## Candida albicans Small heat shock protein 21 (HSP21)

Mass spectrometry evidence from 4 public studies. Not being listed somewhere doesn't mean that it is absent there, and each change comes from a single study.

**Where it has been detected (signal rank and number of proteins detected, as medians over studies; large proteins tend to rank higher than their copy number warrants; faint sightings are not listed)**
  cultured cells  no. 290 of 3600 (3 studies, 280 to 920)
  bone marrow-derived macrophages (Mus musculus with Candida albicans)  no. 3300 of 9300 (1 study)

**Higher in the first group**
  Lee medium vs YNB minimal medium — Candida albicans SC5314 cells — 2.4x (n=4)
  gid5 deletion vs wild type — Candida albicans cells — 1.6x (n=3)
  gid4 deletion vs wild type, before copper stress — Candida albicans cells — 2x (n=3)
  gid4 deletion vs wild type, 15 min copper stress — Candida albicans cells — 2.1x (n=3)
  gid4 deletion vs wild type, 60 min copper stress — Candida albicans cells — 2.2x (n=2)

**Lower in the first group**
  60 min copper stress vs before copper, wild type — Candida albicans cells — 1.8x (n=2)

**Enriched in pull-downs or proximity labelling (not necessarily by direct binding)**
  HA-Gid4 pull-down vs control strain, before copper stress — anti-HA pull-downs from Candida albicans cells — 2.3x (n=3)
  HA-Gid4 pull-down vs control strain, 15 min copper stress — anti-HA pull-downs from Candida albicans cells — 3x (n=3)